**PF3D7_0830700 (Exported protein (Hyp9)), Plasmodium falciparum**

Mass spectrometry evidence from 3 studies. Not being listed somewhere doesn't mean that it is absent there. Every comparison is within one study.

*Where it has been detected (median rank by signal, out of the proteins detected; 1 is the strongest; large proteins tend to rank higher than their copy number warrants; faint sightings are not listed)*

• asexual blood stage (Plasmodium falciparum with Homo sapiens) [no. 2100 of 5900 (1 study)]
• cultured cells [no. 2200 of 3800 (2 studies, 1600 to 2900)]
• gametocytes [no. 3000 of 4700 (1 study)]

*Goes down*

• DPL deletion vs wild type, day 6, in Plasmodium falciparum IGP2 gametocytes in cultured human red blood cells: 1.6x (n=4)